## Phosphotransferase (PF3D7_0624000) in Plasmodium falciparum [C6KT76]

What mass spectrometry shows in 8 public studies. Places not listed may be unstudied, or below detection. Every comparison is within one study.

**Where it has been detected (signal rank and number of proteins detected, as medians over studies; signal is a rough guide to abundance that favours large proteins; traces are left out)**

- stage V gametocytes; rank 75 of 2300 (1 study)
- asexual blood stage (Plasmodium falciparum with Homo sapiens); rank 210 of 5900 (1 study)
- cultured cells; rank 220 of 3500 (3 studies, 140 to 260)
- cultured cells (Plasmodium falciparum with Homo sapiens); rank 380 of 2500 (1 study)
- gametocytes; rank 850 of 4300 (1 study)

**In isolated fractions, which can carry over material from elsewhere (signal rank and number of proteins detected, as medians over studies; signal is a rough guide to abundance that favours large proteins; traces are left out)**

- gametocytes, 45-60% sucrose fraction; rank 210 of 1700 (1 study)
- gametocytes, 25-35% sucrose fraction; rank 290 of 1600 (1 study)
- gametocytes, 35-45% sucrose fraction; rank 370 of 1700 (1 study)

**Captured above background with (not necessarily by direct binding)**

- anti-HA immunoprecipitates from Plasmodium falciparum DiCre clone II3 parasites in human erythrocytes at 16 h post-invasion; PfAP2-P-3HA pull-down vs control pull-down: 4.3x (n=3)